XP_017268150.1 (peroxiredoxin-5, mitochondrial), Kryptolebias marmoratus

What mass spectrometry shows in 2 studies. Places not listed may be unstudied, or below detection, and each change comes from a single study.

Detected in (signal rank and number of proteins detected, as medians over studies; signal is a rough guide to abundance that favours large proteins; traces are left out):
• forebrain [no. 120 of 1200 (1 study)]
• brain [no. 290 of 810 (1 study)]
• liver [no. 310 of 800 (1 study)]